## Splicing factor subunit (PF3D7_1355800) in Plasmodium falciparum

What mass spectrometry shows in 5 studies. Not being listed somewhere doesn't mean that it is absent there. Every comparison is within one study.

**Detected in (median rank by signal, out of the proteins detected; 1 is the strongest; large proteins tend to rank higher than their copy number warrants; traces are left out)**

cultured cells (Plasmodium falciparum with Homo sapiens): no. 700 of 2500 (1 study)
cultured cells: no. 1100 of 3800 (2 studies, 880 to 1400)
asexual blood stage (Plasmodium falciparum with Homo sapiens): no. 1500 of 5900 (1 study)
gametocytes: no. 2300 of 4300 (1 study)

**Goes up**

Plasmodium falciparum parasites in cultured human red blood cells, whole cell lysate | GID1 knockout vs wild type | 1.5× (n=5)
Plasmodium falciparum parasites in cultured human red blood cells, whole cell lysate | GID2 knockout vs wild type | 1.5× (n=5)

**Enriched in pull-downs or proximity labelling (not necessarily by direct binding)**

GFP-trap pull-downs from nuclear extract of mixed-stage asexual Plasmodium falciparum 3D7 parasites | BDP1-GFP pull-down vs control beads | 4.3× (n=4)